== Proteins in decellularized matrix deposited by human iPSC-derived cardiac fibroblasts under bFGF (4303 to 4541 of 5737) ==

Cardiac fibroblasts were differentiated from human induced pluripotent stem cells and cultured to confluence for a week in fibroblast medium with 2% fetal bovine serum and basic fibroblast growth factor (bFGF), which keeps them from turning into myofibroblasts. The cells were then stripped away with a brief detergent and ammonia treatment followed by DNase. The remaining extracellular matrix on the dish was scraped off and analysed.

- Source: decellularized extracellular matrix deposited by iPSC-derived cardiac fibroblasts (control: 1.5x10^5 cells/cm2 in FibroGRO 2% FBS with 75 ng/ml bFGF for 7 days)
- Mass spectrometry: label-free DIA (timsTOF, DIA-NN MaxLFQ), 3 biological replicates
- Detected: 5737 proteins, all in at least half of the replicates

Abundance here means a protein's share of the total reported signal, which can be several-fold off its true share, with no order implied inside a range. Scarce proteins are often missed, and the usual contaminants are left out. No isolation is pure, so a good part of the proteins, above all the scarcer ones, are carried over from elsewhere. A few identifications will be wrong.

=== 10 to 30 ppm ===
BRISC complex subunit Abraxas 2 (ABRAXAS2): annotated in: cytoplasm and nucleus; 1-acyl-sn-glycerol-3-phosphate acyltransferase delta (AGPAT4): annotated in: endoplasmic reticulum; Aldehyde dehydrogenase X, mitochondrial (ALDH1B1): annotated in: mitochondrion; Hydroperoxide isomerase ALOXE3 (ALOXE3): annotated in: cytoplasm; Angiopoietin-1 (ANGPT1): annotated in: secreted; Angiopoietin-related protein 2 (ANGPTL2): annotated in: secreted; Serine/threonine-protein phosphatase 6 regulatory ankyrin repeat subunit A (ANKRD28): annotated in: nucleus and nucleoplasm; Adenomatous polyposis coli protein 2 (APC2): annotated in: cytoplasm and cytoskeleton; Arylsulfatase K (ARSK): annotated in: secreted and lysosome; Histone chaperone ASF1A (ASF1A): annotated in: nucleus and chromosome; Aurora kinase B (AURKB): annotated in: nucleus and chromosome; 2-oxoisovalerate dehydrogenase subunit alpha, mitochondrial (BCKDHA): annotated in: mitochondrion; Protein bicaudal D homolog 2 (BICD2): annotated in: Golgi and cytoplasm; C2 domain-containing protein 2 (C2CD2): annotated in: membrane; Ashwin (C2orf49): annotated in: nucleus; Calpain-7 (CAPN7): annotated in: nucleus; Centrosomal protein of 83 kDa (CEP83): annotated in: cytoplasm and cytoskeleton; Cilia- and flagella-associated protein 97 (CFAP97); Chromodomain-helicase-DNA-binding protein 1 (CHD1): annotated in: nucleus and cytoplasm; Carnitine O-palmitoyltransferase 2, mitochondrial (CPT2): annotated in: mitochondrion; Cyclic AMP-responsive element-binding protein 3-like protein 1 (CREB3L1): annotated in: endoplasmic reticulum and nucleus; Cysteine-rich secretory protein LCCL domain-containing 1 (CRISPLD1): annotated in: secreted; CWF19-like protein 1 (CWF19L1); Cytochrome b-245 chaperone 1 (CYBC1): annotated in: endoplasmic reticulum; Dystroglycan 1 (DAG1): annotated in: secreted and extracellular space; Protein diaphanous homolog 3 (DIAPH3): annotated in: cytoplasm and nucleus.
Endoribonuclease Dicer (DICER1): annotated in: cytoplasm and perinuclear region; Dedicator of cytokinesis protein 9 (DOCK9): annotated in: endomembrane system; Elongator complex protein 5 (ELP5): annotated in: nucleus and cytoplasm; General transcription and DNA repair factor IIH helicase/translocase subunit XPB (ERCC3): annotated in: nucleus; Ecotropic viral integration site 5 protein homolog (EVI5): annotated in: nucleus and cytoplasm; Coagulation factor XI (F11): annotated in: secreted; Polypeptide N-acetylgalactosaminyltransferase 6 (GALNT6): annotated in: Golgi; Growth arrest-specific protein 6 (GAS6): annotated in: secreted; D-glucuronyl C5-epimerase (GLCE): annotated in: Golgi; G-rich sequence factor 1 (GRSF1): annotated in: mitochondrion and cytoplasm; 3'-5' exoribonuclease HELZ2 (HELZ2): annotated in: cytoplasm; E3 ubiquitin-protein ligase HERC2 (HERC2): annotated in: cytoplasm and cytoskeleton; 3-hydroxyisobutyrate dehydrogenase, mitochondrial (HIBADH): annotated in: mitochondrion; Interleukin-13 receptor subunit alpha-1 (IL13RA1): annotated in: membrane; Inositol polyphosphate-5-phosphatase A (INPP5A): annotated in: cell membrane and cell projection; Inositol 1,4,5-trisphosphate receptor-interacting protein (ITPRIP): annotated in: cell membrane and nucleus; Katanin p80 WD40 repeat-containing subunit B1 (KATNB1): annotated in: cytoplasm and cytoskeleton; Lysine-specific demethylase 3B (KDM3B): annotated in: nucleus; Kelch-like ECH-associated protein 1 (KEAP1): annotated in: cytoplasm and nucleus; Mitogen-activated protein kinase kinase kinase kinase 3 (MAP4K3); Microtubule-associated protein RP/EB family member 2 (MAPRE2): annotated in: cytoplasm and cytoskeleton; Myocyte-specific enhancer factor 2D (MEF2D): annotated in: nucleus; RNA N(6)-adenosine-methyltransferase METTL16 (METTL16): annotated in: nucleus and cytoplasm; N(6)-adenosine-methyltransferase catalytic subunit METTL3 (METTL3): annotated in: nucleus and cytoplasm; MICAL-like protein 1 (MICALL1): annotated in: recycling endosome membrane and late endosome membrane; Calcium uptake protein 2, mitochondrial (MICU2): annotated in: mitochondrion.
Mitochondrial fission regulator 1 (MTFR1): annotated in: mitochondrion; Unconventional myosin-XIX (MYO19): annotated in: mitochondrion and cytoplasm; Nuclear distribution protein nudE homolog 1 (NDE1): annotated in: cytoplasm and cytoskeleton; Nectin-2 (NECTIN2): annotated in: cell membrane; Serine/threonine-protein kinase Nek1 (NEK1): annotated in: nucleus and cytoplasm; NK-tumor recognition protein (NKTR): annotated in: cell membrane; Optineurin (OPTN): annotated in: cytoplasm and perinuclear region; Oxysterol-binding protein-related protein 11 (OSBPL11): annotated in: late endosome membrane and Golgi; 6-phosphofructo-2-kinase/fructose-2,6-bisphosphatase 3 (PFKFB3); Prosaposin (PSAP): annotated in: lysosome and secreted; RNA-binding protein 33 (RBM33): annotated in: nucleus and cytoplasm; RNA-binding protein 7 (RBM7): annotated in: nucleus and nucleoplasm; E3 ubiquitin-protein ligase RING1 (RING1): annotated in: nucleus; Regulator of microtubule dynamics protein 1 (RMDN1): annotated in: cytoplasm and cytoskeleton; Replication protein A 32 kDa subunit (RPA2): annotated in: nucleus and pml body; Ribosomal protein S6 kinase alpha-3 (RPS6KA3): annotated in: nucleus and cytoplasm; Serum amyloid A-4 protein (SAA4): annotated in: secreted; Leukocyte elastase inhibitor (SERPINB1): annotated in: secreted and cytoplasm; SH3KBP1-binding protein 1 (SHKBP1): annotated in: lysosome; Mothers against decapentaplegic homolog 1 (SMAD1): annotated in: cytoplasm and nucleus; Sortilin (SORT1): annotated in: Golgi and endosome membrane; Transcription factor Sp2 (SP2): annotated in: nucleus; Kinetochore protein Spc25 (SPC25): annotated in: nucleus and chromosome; SLIT-ROBO Rho GTPase-activating protein 2 (SRGAP2): annotated in: cell membrane and cell projection; Syntaxin-4 (STX4): annotated in: cell membrane and cell projection; Syntaxin-binding protein 5 (STXBP5): annotated in: cytoplasm and cell membrane.
Transcription initiation factor TFIID subunit 12 (TAF12): annotated in: nucleus; TBC1 domain family member 24 (TBC1D24): annotated in: cell membrane and cytoplasm; Tight junction protein 2 (TJP2): annotated in: cell junction and adherens junction; Transmembrane protein 200A (TMEM200A): annotated in: membrane; Tripartite motif-containing protein 14 (TRIM14): annotated in: mitochondrion and cytoplasmic vesicle; Cdc42-interacting protein 4 (TRIP10): annotated in: cytoplasm and cytoskeleton; Ubinuclein-1 (UBN1): annotated in: nucleus and nucleoplasm; E3 ubiquitin-protein ligase UBR3 (UBR3): annotated in: membrane; E3 ubiquitin-protein ligase UBR5 (UBR5): annotated in: nucleus and cytoplasm; Vascular cell adhesion protein 1 (VCAM1): annotated in: cell membrane and secreted; Vacuolar protein-sorting-associated protein 36 (VPS36): annotated in: cytoplasm and endosome; WW domain-containing adapter protein with coiled-coil (WAC): annotated in: nucleus; Putative WAS protein family homolog 3 (WASH3P/WASH2P): annotated in: early endosome and early endosome membrane; WD repeat-containing protein 13 (WDR13): annotated in: nucleus; Protein yippee-like 5 (YPEL5): annotated in: nucleus and cytoplasm; Zinc finger homeobox protein 3 (ZFHX3): annotated in: nucleus and cytoplasm; Zinc finger FYVE domain-containing protein 21 (ZFYVE21): annotated in: cell junction and focal adhesion.

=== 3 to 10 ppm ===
Mitochondrial potassium channel ATP-binding subunit (ABCB8): annotated in: mitochondrion; Isobutyryl-CoA dehydrogenase, mitochondrial (ACAD8): annotated in: mitochondrion; Axin interactor, dorsalization-associated protein (AIDA); A-kinase anchor protein 1, mitochondrial (AKAP1): annotated in: mitochondrion; Putative ankyrin repeat domain-containing protein 20A4 (ANKRD20A4P); Amyloid protein-binding protein 2 (APPBP2): annotated in: nucleus and cytoplasm; E3 ubiquitin-protein ligase ARIH1 (ARIH1): annotated in: cytoplasm and nucleus; Plasma membrane calcium-transporting ATPase 1 (ATP2B1): annotated in: cell membrane and basolateral cell membrane; Protein bicaudal C homolog 1 (BICC1): annotated in: cytoplasm; Lys-63-specific deubiquitinase BRCC36 (BRCC3): annotated in: nucleus and cytoplasm; Cerebral cavernous malformations 2 protein (CCM2): annotated in: cytoplasm; Cyclin-dependent kinase 13 (CDK13): annotated in: nucleus; Chromodomain Y-like protein 2 (CDYL2): annotated in: nucleus; Centromere protein T (CENPT): annotated in: nucleus and chromosome; Centrosomal protein of 44 kDa (CEP44): annotated in: cytoplasm and cytoskeleton; Cytoskeleton-associated protein 2 (CKAP2): annotated in: cytoplasm and cytoskeleton; COX assembly mitochondrial protein 2 homolog (CMC2): annotated in: mitochondrion; CCR4-NOT transcription complex subunit 11 (CNOT11): annotated in: cytoplasm and nucleus; COMM domain-containing protein 2 (COMMD2): annotated in: cytoplasm; Heme A synthase COX15 (COX15): annotated in: mitochondrion; Dedicator of cytokinesis protein 11 (DOCK11); Dolichol-phosphate mannosyltransferase subunit 3 (DPM3): annotated in: endoplasmic reticulum; Transcription factor COE2 (EBF2): annotated in: nucleus; Ephrin-B2 (EFNB2): annotated in: cell membrane and cell junction; Elongator complex protein 6 (ELP6): annotated in: cytoplasm and nucleus; Fibulin-7 (FBLN7): annotated in: secreted and extracellular space; F-box/LRR-repeat protein 6 (FBXL6); F-box only protein 2 (FBXO2): annotated in: cytoplasm and microsome membrane.
F-box only protein 22 (FBXO22): annotated in: cytoplasm and nucleus; F-BAR domain only protein 2 (FCHO2): annotated in: membrane and clathrin-coated pit; F-BAR and double SH3 domains protein 1 (FCHSD1): annotated in: cytoplasm and perikaryon; FHF complex subunit HOOK interacting protein 2A (FHIP2A); FLYWCH family member 2 (FLYWCH2); Glutaryl-CoA dehydrogenase, mitochondrial (GCDH): annotated in: mitochondrion; Glutamate--cysteine ligase regulatory subunit (GCLM); Guanine nucleotide-binding protein subunit alpha-14 (GNA14); Guanine nucleotide-binding protein subunit beta-like protein 1 (GNB1L): annotated in: cytoplasm and nucleus; Integral membrane protein GPR180 (GPR180): annotated in: membrane; Glutathione S-transferase C-terminal domain-containing protein (GSTCD): annotated in: cytoplasm; GTP-binding protein 10 (GTPBP10): annotated in: nucleus and nucleolus; GTP-binding protein 2 (GTPBP2); 3-hydroxyisobutyryl-CoA hydrolase, mitochondrial (HIBCH): annotated in: mitochondrion; Iron-sulfur cluster assembly factor IBA57, mitochondrial (IBA57): annotated in: mitochondrion; Inhibitor of growth protein 3 (ING3): annotated in: nucleus; IQ and AAA domain-containing protein 1-like (IQCA1L); Iron-sulfur cluster assembly enzyme ISCU (ISCU): annotated in: mitochondrion and cytoplasm; Transcription factor Jun (JUN): annotated in: nucleus; Kinesin-like protein KIF14 (KIF14): annotated in: nucleus and cytoplasm; Kinesin-like protein KIF2C (KIF2C): annotated in: cytoplasm and cytoskeleton; Kinesin-like protein KIFC1 (KIFC1): annotated in: nucleus and cytoplasm; Galectin-9 (LGALS9): annotated in: cytoplasm and nucleus; LIM and cysteine-rich domains protein 1 (LMCD1): annotated in: cytoplasm and nucleus; Leiomodin-1 (LMOD1): annotated in: cytoplasm and myofibril; U6 snRNA-associated Sm-like protein LSm8 (LSM8): annotated in: nucleus; Lysosomal alpha-mannosidase (MAN2B1): annotated in: lysosome; Mitogen-activated protein kinase 9 (MAPK9): annotated in: cytoplasm and nucleus.
Mediator of RNA polymerase II transcription subunit 15 (MED15): annotated in: cytoplasm and nucleus; Alpha-1,3-mannosyl-glycoprotein 4-beta-N-acetylglucosaminyltransferase B (MGAT4B): annotated in: Golgi; Alpha-1,6-mannosylglycoprotein 6-beta-N-acetylglucosaminyltransferase A (MGAT5): annotated in: Golgi and secreted; E3 ubiquitin-protein ligase Midline-1 (MID1): annotated in: cytoplasm and cytoskeleton; Mixed lineage kinase domain-like protein (MLKL): annotated in: cytoplasm and cell membrane; 55 kDa erythrocyte membrane protein (MPP1): annotated in: cell membrane and cell projection; 3-mercaptopyruvate sulfurtransferase (MPST): annotated in: cytoplasm and mitochondrion; Large ribosomal subunit protein uL2m (MRPL2): annotated in: mitochondrion; Large ribosomal subunit protein mL51 (MRPL51): annotated in: mitochondrion; Small ribosomal subunit protein bS16m (MRPS16): annotated in: mitochondrion; Translation initiation factor IF-3, mitochondrial (MTIF3): annotated in: mitochondrion; Myotubularin-related protein 12 (MTMR12): annotated in: cytoplasm and sarcoplasmic reticulum; Nucleus accumbens-associated protein 1 (NACC1): annotated in: nucleus and cytoplasm; Alpha-N-acetylglucosaminidase (NAGLU): annotated in: lysosome; Neuron navigator 3 (NAV3): annotated in: nucleus; Natural cytotoxicity triggering receptor 3 ligand 1 (NCR3LG1): annotated in: cell membrane; Protein arginine methyltransferase NDUFAF7, mitochondrial (NDUFAF7): annotated in: mitochondrion; Nuclear factor NF-kappa-B p105 subunit (NFKB1): annotated in: cytoplasm and nucleus; Non-homologous end-joining factor 1 (NHEJ1): annotated in: nucleus and chromosome; Glycylpeptide N-tetradecanoyltransferase 2 (NMT2): annotated in: cytoplasm and membrane; Neuropilin-2 (NRP2): annotated in: membrane and secreted; Kinetochore protein Nuf2 (NUF2): annotated in: nucleus and chromosome; Mimecan (OGN): annotated in: secreted and extracellular space; Poly [ADP-ribose] polymerase 2 (PARP2): annotated in: nucleus and chromosome; Xaa-Pro dipeptidase (PEPD); Phosphatidylinositol 4-kinase beta (PI4KB): annotated in: endomembrane system and mitochondrion; Plakophilin-1 (PKP1): annotated in: cell junction and desmosome; Pleckstrin homology domain-containing family J member 1 (PLEKHJ1).
Calcium-independent phospholipase A2-gamma (PNPLA8): annotated in: endoplasmic reticulum and mitochondrion; DNA polymerase delta subunit 3 (POLD3): annotated in: cytoplasm and nucleus; Serine/threonine-protein phosphatase 2A 56 kDa regulatory subunit beta isoform (PPP2R5B): annotated in: cytoplasm; Endothelial protein C receptor (PROCR): annotated in: membrane; Prostaglandin E synthase (PTGES): annotated in: membrane and cytoplasm; Receptor-type tyrosine-protein phosphatase gamma (PTPRG): annotated in: membrane; Ras-related protein Rab-2B (RAB2B): annotated in: cell membrane and endoplasmic reticulum; Ras-related protein Rab-31 (RAB31): annotated in: Golgi and early endosome; Ral GTPase-activating protein subunit beta (RALGAPB); Rap guanine nucleotide exchange factor 2 (RAPGEF2): annotated in: cytoplasm and perinuclear region; RAB11-binding protein RELCH (RELCH): annotated in: recycling endosome and Golgi; RalBP1-associated Eps domain-containing protein 1 (REPS1): annotated in: membrane and clathrin-coated pit; Oligoribonuclease, mitochondrial (REXO2): annotated in: mitochondrion and cytoplasm; Antiviral innate immune response receptor RIG-I (RIGI): annotated in: cytoplasm and cell projection; Mitochondrial mRNA pseudouridine synthase RPUSD3 (RPUSD3): annotated in: mitochondrion; Ras-related GTP-binding protein B (RRAGB/RRAGA): annotated in: cytoplasm and lysosome; Runt-related transcription factor 1 (RUNX1): annotated in: nucleus; Retinoic acid receptor RXR-beta (RXRB): annotated in: nucleus and cytoplasm; Splicing factor, arginine/serine-rich 19 (SCAF1): annotated in: nucleus; Mitochondrial carnitine/acylcarnitine carrier protein (SLC25A20): annotated in: mitochondrion; Adenosine 3'-phospho 5'-phosphosulfate transporter 2 (SLC35B3): annotated in: Golgi; Solute carrier family 49 member 4 (SLC49A4): annotated in: lysosome; Sarcolemmal membrane-associated protein (SLMAP): annotated in: cell membrane and sarcolemma; Sorting nexin-12 (SNX12): annotated in: membrane; Sorting nexin-27 (SNX27): annotated in: early endosome membrane and cytoplasm; Sorting nexin-4 (SNX4): annotated in: early endosome membrane; Steroid receptor RNA activator 1 (SRA1): annotated in: nucleus and cytoplasm; Serine/arginine-rich splicing factor 4 (SRSF4): annotated in: nucleus.
STING ER exit protein (STEEP1): annotated in: cytoplasm and endoplasmic reticulum; Polycomb protein SUZ12 (SUZ12): annotated in: nucleus; TGF-beta-activated kinase 1 and MAP3K7-binding protein 1 (TAB1): annotated in: cytoplasm and cytosol; TBC1 domain family member 5 (TBC1D5): annotated in: endosome membrane and cytoplasmic vesicle; Tuftelin-interacting protein 11 (TFIP11): annotated in: cytoplasm and nucleus; THO complex subunit 5 (THOC5): annotated in: nucleus and cytoplasm; Thimet oligopeptidase (THOP1): annotated in: cytoplasm; Transmembrane protein 106B (TMEM106B): annotated in: late endosome membrane and lysosome; Transmembrane protein 161A (TMEM161A): annotated in: membrane; Transmembrane protein 168 (TMEM168): annotated in: nucleus; Torsin-4A (TOR4A): annotated in: membrane; TraB domain-containing protein (TRABD); tRNA (guanine(10)-N(2))-methyltransferase TRMT11 (TRMT11): annotated in: cytoplasm; Testis-specific Y-encoded-like protein 1 (TSPYL1): annotated in: nucleus and nucleolus; Tetratricopeptide repeat protein 21B (TTC21B): annotated in: cytoplasm and cytoskeleton; Gamma-taxilin (TXLNG): annotated in: nucleus and cytoplasm; Thioredoxin domain-containing protein 17 (TXNDC17): annotated in: cytoplasm; UDP-N-acetylhexosamine pyrophosphorylase (UAP1): annotated in: cytoplasm and cytosol; Ubiquitin carboxyl-terminal hydrolase isozyme L3 (UCHL3): annotated in: cytoplasm; Ubiquitin-fold modifier-conjugating enzyme 1 (UFC1); Ubiquitin carboxyl-terminal hydrolase 24 (USP24); rRNA-processing protein UTP23 homolog (UTP23): annotated in: nucleus and nucleolus; von Willebrand factor A domain-containing protein 8 (VWA8): annotated in: mitochondrion and peroxisome; WD repeat and FYVE domain-containing protein 3 (WDFY3): annotated in: nucleus and cytoplasm; WD repeat-containing protein 47 (WDR47): annotated in: cytoplasm and cytoskeleton; Exportin-4 (XPO4): annotated in: cytoplasm and nucleus; Xylosyltransferase 2 (XYLT2): annotated in: Golgi and secreted; Palmitoyltransferase ZDHHC5 (ZDHHC5): annotated in: cell membrane and synapse.
Zinc finger protein-like 1 (ZFPL1): annotated in: Golgi; Zinc finger protein 148 (ZNF148): annotated in: nucleus; E3 SUMO-protein ligase ZNF451 (ZNF451): annotated in: nucleus and pml body; Zinc finger protein 687 (ZNF687): annotated in: cytoplasm and nucleus.